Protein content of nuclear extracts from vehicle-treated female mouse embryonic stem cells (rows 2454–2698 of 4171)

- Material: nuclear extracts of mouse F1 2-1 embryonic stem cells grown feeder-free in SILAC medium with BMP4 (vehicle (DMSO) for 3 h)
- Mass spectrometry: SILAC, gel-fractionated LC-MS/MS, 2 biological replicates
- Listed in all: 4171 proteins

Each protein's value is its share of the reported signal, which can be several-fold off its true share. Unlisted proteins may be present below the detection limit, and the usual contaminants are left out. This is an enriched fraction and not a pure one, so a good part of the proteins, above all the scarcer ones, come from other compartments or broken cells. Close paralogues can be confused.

- Chmp5 (Charged multivesicular body protein 5) — 11 ppm, known location: cytoplasm and cytosol
- Mrpl44 (Large ribosomal subunit protein mL44) — 11 ppm, known location: mitochondrion
- Mphosph10 (U3 small nucleolar ribonucleoprotein protein MPP10) — 11 ppm, known location: nucleus and nucleolus
- Ehmt2 (Histone-lysine N-methyltransferase EHMT2) — 11 ppm, known location: nucleus and chromosome
- Cog7 (Conserved oligomeric Golgi complex subunit 7) — 11 ppm, known location: Golgi
- Hdhd2 (Haloacid dehalogenase-like hydrolase domain-containing protein 2) — 11 ppm
- Tp53 (Cellular tumor antigen p53) — 11 ppm, known location: cytoplasm and nucleus
- Clint1 (Clathrin interactor 1) — 11 ppm, known location: cytoplasm and perinuclear region
- Smyd3 (Histone-lysine N-methyltransferase SMYD3) — 11 ppm, known location: cytoplasm and nucleus
- Txlna (Alpha-taxilin) — 11 ppm
- Armt1 (Damage-control phosphatase ARMT1) — 11 ppm
- Pgam2 (Phosphoglycerate mutase 2) — 11 ppm
- Ccdc25 (Coiled-coil domain-containing protein 25) — 11 ppm, known location: cell membrane and endomembrane system
- Kif2a (Kinesin-like protein KIF2A) — 11 ppm, known location: cytoplasm and cytoskeleton
- Dynlrb1 (Dynein light chain roadblock-type 1) — 11 ppm, known location: cytoplasm and cytoskeleton
- Arfgef2 (Brefeldin A-inhibited guanine nucleotide-exchange protein 2) — 11 ppm, known location: cytoplasm and membrane
- Ncapd3 (Condensin-2 complex subunit D3) — 11 ppm, known location: nucleus
- Gclc (Glutamate--cysteine ligase catalytic subunit) — 11 ppm
- Dnmt3l (DNA (cytosine-5)-methyltransferase 3-like) — 11 ppm, known location: nucleus
- Acss1 (Acetyl-coenzyme A synthetase 2-like, mitochondrial) — 11 ppm, known location: mitochondrion
- Champ1 (Chromosome alignment-maintaining phosphoprotein 1) — 11 ppm, known location: nucleus and chromosome
- Haus4 (HAUS augmin-like complex subunit 4) — 11 ppm, known location: cytoplasm and cytoskeleton
- Rnpep (Aminopeptidase B) — 11 ppm, known location: secreted
- Nanp (N-acylneuraminate-9-phosphatase) — 11 ppm
- Dcakd (Dephospho-CoA kinase domain-containing protein) — 11 ppm
- Brca2 (Breast cancer type 2 susceptibility protein homolog) — 11 ppm, known location: nucleus and cytoplasm
- Mtpn (Myotrophin) — 11 ppm, known location: cytoplasm and nucleus
- Nabp2 (SOSS complex subunit B1) — 11 ppm, known location: nucleus
- Mettl26 (Methyltransferase-like 26) — 11 ppm
- Mycbp2 (E3 ubiquitin-protein ligase MYCBP2) — 11 ppm, known location: nucleus and cell projection
- Fadd (FAS-associated death domain protein) — 11 ppm, known location: cytoplasm
- Ehmt1 (Histone-lysine N-methyltransferase EHMT1) — 11 ppm, known location: nucleus and chromosome
- P3h1 (Prolyl 3-hydroxylase 1) — 11 ppm, known location: endoplasmic reticulum and secreted
- Bex4 (Protein BEX4) — 11 ppm, known location: cytoplasm and cytoskeleton
- Psmd9 (26S proteasome non-ATPase regulatory subunit 9) — 11 ppm
- Gtf2b (Transcription initiation factor IIB) — 11 ppm, known location: nucleus and chromosome
- Incenp (Inner centromere protein) — 11 ppm, known location: chromosome and centromere
- P4ha1 (Prolyl 4-hydroxylase subunit alpha-1) — 11 ppm, known location: endoplasmic reticulum
- Gigyf1 (GRB10-interacting GYF protein 1) — 11 ppm
- Maged1 (Melanoma-associated antigen D1) — 11 ppm, known location: nucleus and cytoplasm
- Septin1 (Septin-1) — 11 ppm, known location: cytoplasm and cytoskeleton
- Map2k4 (Dual specificity mitogen-activated protein kinase kinase 4) — 11 ppm, known location: cytoplasm and nucleus
- Setd1a (Histone-lysine N-methyltransferase SETD1A) — 11 ppm, known location: nucleus and chromosome
- Endog (Endonuclease G, mitochondrial) — 11 ppm, known location: mitochondrion
- Ssr1 (Translocon-associated protein subunit alpha) — 10 ppm, known location: endoplasmic reticulum
- Sec22b (Vesicle-trafficking protein SEC22b) — 10 ppm, known location: endoplasmic reticulum and Golgi
- Trappc3 (Trafficking protein particle complex subunit 3) — 10 ppm, known location: Golgi and endoplasmic reticulum
- Mtco2 (Cytochrome c oxidase subunit 2) — 10 ppm, known location: mitochondrion
- Zc3h4 (Zinc finger CCCH domain-containing protein 4) — 10 ppm, known location: chromosome
- Wbp2 (WW domain-binding protein 2) — 10 ppm, known location: cytoplasm and nucleus
- Carhsp1 (Calcium-regulated heat stable protein 1) — 10 ppm, known location: cytoplasm and p-body
- Ppcs (Phosphopantothenate--cysteine ligase) — 10 ppm
- Wdtc1 (WD and tetratricopeptide repeats protein 1) — 10 ppm
- Kcmf1 (E3 ubiquitin-protein ligase KCMF1) — 10 ppm, known location: cytoplasm and late endosome
- Imp4 (U3 small nucleolar ribonucleoprotein protein IMP4) — 10 ppm, known location: nucleus and nucleolus
- Tet2 (Methylcytosine dioxygenase TET2) — 10 ppm, known location: nucleus and chromosome
- Gtf2h1 (General transcription factor IIH subunit 1) — 10 ppm, known location: nucleus
- Tefm (Transcription elongation factor, mitochondrial) — 10 ppm, known location: mitochondrion
- Cd2bp2 (CD2 antigen cytoplasmic tail-binding protein 2) — 10 ppm, known location: cytoplasm and nucleus
- Sdhb (Succinate dehydrogenase [ubiquinone] iron-sulfur subunit, mitochondrial) — 10 ppm, known location: mitochondrion
- Nt5c2 (Cytosolic purine 5'-nucleotidase) — 10 ppm, known location: cytoplasm and cytosol
- Nom1 (Nucleolar MIF4G domain-containing protein 1) — 10 ppm, known location: nucleus and nucleolus
- Esf1 (ESF1 homolog) — 10 ppm, known location: nucleus and nucleolus
- Parn (Poly(A)-specific ribonuclease PARN) — 10 ppm, known location: nucleus and cytoplasm
- Dap3 (Small ribosomal subunit protein mS29) — 10 ppm, known location: mitochondrion
- Tbp (TATA-box-binding protein) — 10 ppm, known location: nucleus
- Zng1 (Zinc-regulated GTPase metalloprotein activator 1) — 10 ppm, known location: nucleus
- Mme (Neprilysin) — 10 ppm, known location: cell membrane
- Nepro (Nucleolus and neural progenitor protein) — 10 ppm, known location: nucleus and nucleolus
- Exoc1 (Exocyst complex component 1) — 10 ppm, known location: midbody and midbody ring
- Pls1 (Plastin-1) — 10 ppm, known location: cytoplasm and cell projection
- Ect2 (Protein ECT2) — 10 ppm, known location: nucleus and cytoplasm
- Rsrc2 (Arginine/serine-rich coiled-coil protein 2) — 10 ppm
- Atm (Serine-protein kinase ATM) — 10 ppm, known location: nucleus and cytoplasmic vesicle
- Cdk9 (Cyclin-dependent kinase 9) — 10 ppm, known location: nucleus and cytoplasm
- Rab5b (Ras-related protein Rab-5B) — 10 ppm, known location: cell membrane and early endosome membrane
- Zfp36l1 (mRNA decay activator protein ZFP36L1) — 10 ppm, known location: nucleus and cytoplasm
- Brd7 (Bromodomain-containing protein 7) — 10 ppm, known location: nucleus and chromosome
- Paip2 (Polyadenylate-binding protein-interacting protein 2) — 10 ppm, known location: cytoplasm
- Shroom2 (Protein Shroom2) — 10 ppm, known location: apical cell membrane and cell junction
- Cnpy3 (Protein canopy homolog 3) — 9.9 ppm, known location: endoplasmic reticulum
- Fnbp1l (Formin-binding protein 1-like) — 9.9 ppm, known location: cytoplasm and cytoskeleton
- Ints8 (Integrator complex subunit 8) — 9.9 ppm, known location: nucleus and chromosome
- Utp23 (rRNA-processing protein UTP23 homolog) — 9.9 ppm, known location: nucleus and nucleolus
- Commd1 (COMM domain-containing protein 1) — 9.9 ppm, known location: nucleus and cytoplasm
- Pithd1 (PITH domain-containing protein 1) — 9.9 ppm, known location: cytoplasm
- Arhgef1 (Rho guanine nucleotide exchange factor 1) — 9.8 ppm, known location: cytoplasm and membrane
- Map2k7 (Dual specificity mitogen-activated protein kinase kinase 7) — 9.8 ppm, known location: nucleus and cytoplasm
- Snx1 (Sorting nexin-1) — 9.8 ppm, known location: endosome membrane and Golgi
- Vps51 (Vacuolar protein sorting-associated protein 51 homolog) — 9.8 ppm, known location: Golgi and recycling endosome
- Nt5dc2 (5'-nucleotidase domain containing 2) — 9.8 ppm
- Prmt6 (Protein arginine N-methyltransferase 6) — 9.8 ppm, known location: nucleus
- Xab2 (Pre-mRNA-splicing factor SYF1) — 9.8 ppm, known location: nucleus
- Sri (Sorcin) — 9.8 ppm, known location: cytoplasm and sarcoplasmic reticulum membrane
- Armc1 (Armadillo repeat-containing protein 1) — 9.8 ppm, known location: cytoplasm and mitochondrion
- Nup50 (Nuclear pore complex protein Nup50) — 9.7 ppm, known location: nucleus and nuclear pore complex
- Rprd2 (Regulation of nuclear pre-mRNA domain-containing protein 2) — 9.7 ppm
- Dock11 (Dedicator of cytokinesis protein 11) — 9.7 ppm
- Anapc5 (Anaphase-promoting complex subunit 5) — 9.7 ppm, known location: nucleus and cytoplasm
- Wdr73 (Integrator complex assembly factor WDR73) — 9.7 ppm, known location: cytoplasm and cytoskeleton
- Baz2b (Bromodomain adjacent to zinc finger domain protein 2B) — 9.7 ppm, known location: nucleus
- Hic2 (Hypermethylated in cancer 2 protein) — 9.7 ppm, known location: nucleus
- Uba5 (Ubiquitin-like modifier-activating enzyme 5) — 9.7 ppm, known location: cytoplasm and nucleus
- Glmn (Glomulin) — 9.6 ppm
- Ppp4r3b (Serine/threonine-protein phosphatase 4 regulatory subunit 3B) — 9.6 ppm, known location: cytoplasm and cytoskeleton
- Eps15l1 (Epidermal growth factor receptor substrate 15-like 1) — 9.6 ppm, known location: cell membrane and nucleus
- Plekhf2 (Pleckstrin homology domain-containing family F member 2) — 9.6 ppm, known location: early endosome membrane and endoplasmic reticulum
- Ephx2 (Bifunctional epoxide hydrolase 2) — 9.6 ppm, known location: cytoplasm and peroxisome
- Golga3 (Golgin subfamily A member 3) — 9.6 ppm, known location: cytoplasm and Golgi
- Washc3 (WASH complex subunit 3) — 9.5 ppm, known location: early endosome
- Ncor2 (Nuclear receptor corepressor 2) — 9.5 ppm, known location: nucleus
- Snx6 (Sorting nexin-6) — 9.5 ppm, known location: early endosome membrane and cytoplasmic vesicle
- Rab35 (Ras-related protein Rab-35) — 9.5 ppm, known location: cell membrane and membrane
- Med10 (Mediator of RNA polymerase II transcription subunit 10) — 9.5 ppm, known location: nucleus
- Commd3 (COMM domain-containing protein 3) — 9.4 ppm, known location: cytoplasm and nucleus
- Paxip1 (PAX-interacting protein 1) — 9.4 ppm, known location: nucleus and chromosome
- Mlf2 (Myeloid leukemia factor 2) — 9.4 ppm, known location: cytoplasm and nucleus
- Aldh6a1 (Methylmalonate-semialdehyde/malonate-semialdehyde dehydrogenase [acylating], mitochondrial) — 9.4 ppm, known location: mitochondrion
- Cwf19l1 (CWF19-like protein 1) — 9.4 ppm
- Gnl1 (Guanine nucleotide-binding protein-like 1) — 9.4 ppm
- Pals2 (Protein PALS2) — 9.4 ppm, known location: membrane
- Bod1l (Biorientation of chromosomes in cell division protein 1-like 1) — 9.4 ppm, known location: chromosome
- Znf318 (Zinc finger protein 318) — 9.3 ppm, known location: nucleus
- H1-0 (Histone H1.0) — 9.3 ppm, known location: nucleus and chromosome
- Ralb (Ras-related protein Ral-B) — 9.3 ppm, known location: cell membrane and midbody
- Myo5a (Unconventional myosin-Va) — 9.3 ppm
- Arglu1 (Arginine and glutamate-rich protein 1) — 9.3 ppm, known location: nucleus and chromosome
- Rmi2 (RecQ-mediated genome instability protein 2) — 9.3 ppm, known location: nucleus
- Apobec3 (DNA dC->dU-editing enzyme APOBEC-3) — 9.3 ppm, known location: cytoplasm
- Ndel1 (Nuclear distribution protein nudE-like 1) — 9.2 ppm, known location: cytoplasm and cytoskeleton
- Dhps (Deoxyhypusine synthase) — 9.2 ppm
- B3glct (Beta-1,3-glucosyltransferase) — 9.2 ppm, known location: endoplasmic reticulum
- Gga3 (ADP-ribosylation factor-binding protein GGA3) — 9.2 ppm, known location: Golgi and endosome membrane
- Q5EBG8 (Uncharacterized protein C1orf50 homolog) — 9.2 ppm
- Peg3 (Paternally-expressed gene 3 protein) — 9.1 ppm, known location: nucleus and cytoplasm
- Tut4 (Terminal uridylyltransferase 4) — 9.1 ppm, known location: nucleus and cytoplasm
- Ipo8 (Importin-8) — 9.1 ppm, known location: cytoplasm and nucleus
- Ercc1 (DNA excision repair protein ERCC-1) — 9.1 ppm, known location: nucleus
- Svil (Supervillin) — 9.1 ppm, known location: cell membrane and cytoplasm
- Ppp4r2 (Serine/threonine-protein phosphatase 4 regulatory subunit 2) — 9.1 ppm, known location: cytoplasm and cytoskeleton
- Cd9 (CD9 antigen) — 9.1 ppm, known location: cell membrane and membrane
- Pcyt1b (Choline-phosphate cytidylyltransferase B) — 9.1 ppm, known location: endoplasmic reticulum and cytoplasm
- Hadhb (Trifunctional enzyme subunit beta, mitochondrial) — 9.1 ppm, known location: mitochondrion and endoplasmic reticulum
- Wnk3 (Serine/threonine-protein kinase WNK3) — 9 ppm, known location: cytoplasm
- Faim (Fas apoptotic inhibitory molecule 1) — 9 ppm, known location: cytoplasm
- Map1a (Microtubule-associated protein 1A) — 9 ppm, known location: cytoplasm and cytoskeleton
- Kri1 (Protein KRI1 homolog) — 9 ppm
- Arhgap32 (Rho GTPase-activating protein 32) — 9 ppm, known location: postsynaptic density and cell projection
- Stub1 (E3 ubiquitin-protein ligase CHIP) — 9 ppm, known location: cytoplasm and nucleus
- Mrpl13 (Large ribosomal subunit protein uL13m) — 9 ppm, known location: mitochondrion
- Yrdc (Threonylcarbamoyl-AMP synthase) — 8.9 ppm, known location: cytoplasm and mitochondrion
- Fgf4 (Fibroblast growth factor 4) — 8.9 ppm, known location: secreted
- Ndufs1 (NADH-ubiquinone oxidoreductase 75 kDa subunit, mitochondrial) — 8.9 ppm, known location: mitochondrion
- Med14 (Mediator of RNA polymerase II transcription subunit 14) — 8.9 ppm, known location: nucleus
- Comt (Catechol O-methyltransferase) — 8.9 ppm, known location: cytoplasm and cell membrane
- Nup62cl (Nucleoporin 62 C-terminal like) — 8.8 ppm
- Acacb (Acetyl-CoA carboxylase 2) — 8.8 ppm, known location: mitochondrion
- Taf6 (Transcription initiation factor TFIID subunit 6) — 8.7 ppm, known location: nucleus
- Stt3a (Dolichyl-diphosphooligosaccharide--protein glycosyltransferase subunit STT3A) — 8.7 ppm, known location: endoplasmic reticulum
- Tpp1 (Tripeptidyl-peptidase 1) — 8.7 ppm, known location: lysosome and melanosome
- U2af1l4 (Splicing factor U2AF 26 kDa subunit) — 8.7 ppm, known location: nucleus and cytoplasm
- Pip4k2b (Phosphatidylinositol 5-phosphate 4-kinase type-2 beta) — 8.7 ppm, known location: endoplasmic reticulum and cell membrane
- Vma22 (Vacuolar ATPase assembly protein VMA22) — 8.7 ppm, known location: endosome and lysosome
- Pdlim5 (PDZ and LIM domain protein 5) — 8.7 ppm, known location: postsynaptic density and presynapse
- Plcd1 (1-phosphatidylinositol 4,5-bisphosphate phosphodiesterase delta-1) — 8.7 ppm
- Tmsb10/Tmsb4x (Thymosin beta-10) — 8.7 ppm, known location: cytoplasm and cytoskeleton
- Bin2 (Bridging integrator 2) — 8.7 ppm, known location: cytoplasm and cell projection
- Akap9 (A-kinase anchor protein 9) — 8.6 ppm, known location: Golgi and cytoplasm
- Smn1 (Survival motor neuron protein) — 8.6 ppm, known location: nucleus and gem
- Nucks1 (Nuclear ubiquitous casein and cyclin-dependent kinase substrate 1) — 8.6 ppm, known location: nucleus and chromosome
- Pomp (Proteasome maturation protein) — 8.6 ppm, known location: cytoplasm and cytosol
- Appl1 (DCC-interacting protein 13-alpha) — 8.6 ppm, known location: early endosome membrane and nucleus
- Prmt7 (Protein arginine N-methyltransferase 7) — 8.6 ppm, known location: cytoplasm and cytosol
- Mcee (Methylmalonyl-CoA epimerase, mitochondrial) — 8.6 ppm, known location: mitochondrion
- Abi1 (Abl interactor 1) — 8.6 ppm, known location: cytoplasm and nucleus
- Polr1f (DNA-directed RNA polymerase I subunit RPA43) — 8.6 ppm, known location: nucleus and nucleolus
- Cog2 (Conserved oligomeric Golgi complex subunit 2) — 8.6 ppm, known location: Golgi
- Ythdc1 (YTH domain-containing protein 1) — 8.5 ppm, known location: nucleus
- Lamp2 (Lysosome-associated membrane glycoprotein 2) — 8.5 ppm, known location: lysosome and endosome membrane
- Anpep (Aminopeptidase N) — 8.5 ppm, known location: cell membrane
- Wdr11 (WD repeat-containing protein 11) — 8.5 ppm, known location: cytoplasm and cytoskeleton
- Chrac1 (Chromatin accessibility complex protein 1) — 8.5 ppm, known location: nucleus
- Mob1a/Mob1b (MOB kinase activator 1A) — 8.5 ppm
- Usp11 (Ubiquitin carboxyl-terminal hydrolase 11) — 8.5 ppm, known location: nucleus and cytoplasm
- Cyb5a (Cytochrome b5) — 8.5 ppm, known location: endoplasmic reticulum and microsome membrane
- Cetn3 (Centrin-3) — 8.5 ppm, known location: cytoplasm and cytoskeleton
- Cenpp (Centromere protein P) — 8.5 ppm, known location: nucleus and chromosome
- Cdc34 (Ubiquitin-conjugating enzyme E2 R1) — 8.5 ppm, known location: cytoplasm and nucleus
- Spag5 (Sperm-associated antigen 5) — 8.5 ppm, known location: cytoplasm and cytoskeleton
- Prkag1 (5'-AMP-activated protein kinase subunit gamma-1) — 8.4 ppm
- Xpo6 (Exportin-6) — 8.4 ppm, known location: nucleus and cytoplasm
- Slc38a4 (Sodium-coupled neutral amino acid transporter 4) — 8.4 ppm, known location: cell membrane and cell projection
- Bcam (Basal cell adhesion molecule) — 8.4 ppm, known location: cell membrane
- Crocc (Rootletin) — 8.4 ppm, known location: cytoplasm and cytoskeleton
- Actr10 (Actin-related protein 10) — 8.4 ppm, known location: cytoplasm and cytoskeleton
- Igf2r (Cation-independent mannose-6-phosphate receptor) — 8.4 ppm, known location: Golgi and endosome membrane
- Cenpq (Centromere protein Q) — 8.4 ppm, known location: nucleus and chromosome
- Ppp6r2 (Serine/threonine-protein phosphatase 6 regulatory subunit 2) — 8.3 ppm, known location: cytoplasm
- Pmm2 (Phosphomannomutase 2) — 8.3 ppm, known location: cytoplasm
- Morc1 (MORC family CW-type zinc finger protein 1) — 8.3 ppm, known location: nucleus
- Pitpna (Phosphatidylinositol transfer protein alpha isoform) — 8.3 ppm, known location: cytoplasm and nucleus
- Dnaaf10 (Dynein axonemal assembly factor 10) — 8.3 ppm, known location: dynein axonemal particle
- Ampd2 (AMP deaminase 2) — 8.3 ppm
- Pqbp1 (Polyglutamine-binding protein 1) — 8.3 ppm, known location: nucleus and cytoplasmic granule
- Nid1 (Nidogen-1) — 8.3 ppm, known location: secreted and extracellular space
- Hbs1l (HBS1-like protein) — 8.3 ppm, known location: cytoplasm
- Ndufa4 (Cytochrome c oxidase subunit NDUFA4) — 8.3 ppm, known location: mitochondrion
- Ankrd28 (Serine/threonine-protein phosphatase 6 regulatory ankyrin repeat subunit A) — 8.2 ppm, known location: nucleus and nucleoplasm
- Psme3ip1 (PSME3-interacting protein) — 8.2 ppm, known location: nucleus
- Haus3 (HAUS augmin-like complex subunit 3) — 8.2 ppm, known location: cytoplasm and cytoskeleton
- Scp2 (Sterol carrier protein 2) — 8.2 ppm, known location: cytoplasm and peroxisome
- Tecr (Very-long-chain enoyl-CoA reductase) — 8.2 ppm, known location: endoplasmic reticulum
- Surf4 (Surfeit locus protein 4) — 8.2 ppm, known location: endoplasmic reticulum and Golgi
- Prr12 (Proline-rich protein 12) — 8.2 ppm, known location: nucleus and postsynaptic density
- Aldh1l1 (Cytosolic 10-formyltetrahydrofolate dehydrogenase) — 8.2 ppm, found in 1 of 2, known location: cytoplasm and cytosol
- Gatad2b (Transcriptional repressor p66-beta) — 8.2 ppm, known location: nucleus and chromosome
- Otud4 (OTU domain-containing protein 4) — 8.2 ppm, known location: cytoplasm and nucleus
- Rraga/Rragb (Ras-related GTP-binding protein A) — 8.2 ppm, known location: cytoplasm and nucleus
- Ing2 (Inhibitor of growth protein 2) — 8.1 ppm, known location: nucleus
- Rap2c (Ras-related protein Rap-2c) — 8.1 ppm, known location: cytoplasm and recycling endosome membrane
- Zc3h11a (Zinc finger CCCH domain-containing protein 11A) — 8.1 ppm, known location: nucleus
- Ftsj1 (tRNA (cytidine(32)/guanosine(34)-2'-O)-methyltransferase) — 8.1 ppm, known location: cytoplasm and nucleus
- Pacrgl (PACRG-like protein) — 8.1 ppm
- Srgap2 (SLIT-ROBO Rho GTPase-activating protein 2) — 8.1 ppm, known location: cell membrane and cell projection
- Adnp (Activity-dependent neuroprotector homeobox protein) — 8 ppm, known location: nucleus and chromosome
- Ppp4r1 (Serine/threonine-protein phosphatase 4 regulatory subunit 1) — 8 ppm
- Ppme1 (Protein phosphatase methylesterase 1) — 8 ppm
- Trmt2a (tRNA (uracil-5-)-methyltransferase homolog A) — 8 ppm, known location: cytoplasm and cytosol
- Dnajb1 (DnaJ homolog subfamily B member 1) — 7.9 ppm, known location: cytoplasm and nucleus
- Tdp1 (Tyrosyl-DNA phosphodiesterase 1) — 7.9 ppm, known location: nucleus and cytoplasm
- Smc6 (Structural maintenance of chromosomes protein 6) — 7.9 ppm, known location: nucleus and chromosome
- Rabif (Guanine nucleotide exchange factor MSS4) — 7.9 ppm
- Mitd1 (MIT domain-containing protein 1) — 7.9 ppm, known location: late endosome membrane and midbody
- Noc3l (Nucleolar complex protein 3 homolog) — 7.9 ppm, known location: nucleus and nucleolus
- Rab4b (Ras-related protein Rab-4B) — 7.9 ppm, known location: cell membrane and early endosome membrane
- Glrx (Glutaredoxin-1) — 7.8 ppm, known location: cytoplasm
- Rcn3 (Reticulocalbin-3) — 7.8 ppm, known location: endoplasmic reticulum
- Txlng (Gamma-taxilin) — 7.8 ppm, known location: nucleus and cytoplasm
- Mrpl9 (Large ribosomal subunit protein bL9m) — 7.8 ppm, known location: mitochondrion
- Poldip2 (Polymerase delta-interacting protein 2) — 7.8 ppm, known location: mitochondrion and nucleus
- Ciao2b (Cytosolic iron-sulfur assembly component 2B) — 7.8 ppm, known location: nucleus and cytoplasm
- Mideas (Mitotic deacetylase associated SANT domain protein) — 7.8 ppm
- Vps35l (VPS35 endosomal protein-sorting factor-like) — 7.8 ppm, known location: membrane and endosome
- Pacsin2 (Protein kinase C and casein kinase substrate in neurons protein 2) — 7.8 ppm, known location: cytoplasm and cytoskeleton
- Flii (Protein flightless-1 homolog) — 7.8 ppm, known location: nucleus and cytoplasm